C-type lectin domain-containing protein (clec-47) in Caenorhabditis elegans

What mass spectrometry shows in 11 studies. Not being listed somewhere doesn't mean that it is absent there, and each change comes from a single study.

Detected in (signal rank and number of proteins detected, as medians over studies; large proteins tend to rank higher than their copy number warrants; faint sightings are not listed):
- adult worm | rank 730 of 2100 (1 study)
- whole body | rank 1300 of 5200 (2 studies, 1100 to 1500)
- whole organism | rank 2000 of 4100 (4 studies, 1800 to 2900)
- whole animal | rank 2300 of 5000 (3 studies, 1800 to 2900)

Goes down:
- single whole adult Caenorhabditis elegans worms | adult day 10 vs adult day 1 | quantified only in Day 1 (n=10)
- single whole adult Caenorhabditis elegans worms | adult day 5 vs adult day 1 | 2-fold (n=11)
- whole wild-type Caenorhabditis elegans worms grown on E. coli | metformin (100 mM) vs untreated, in wild-type worms | 4.8-fold (n=3)

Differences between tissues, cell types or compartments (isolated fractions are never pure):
- Caenorhabditis elegans | gonad vs intestine, single-worm tissue | 4.1-fold lower (n=6)
- Caenorhabditis elegans | gonad vs intestine, tissue pooled from five worms | 3.9-fold lower (n=4)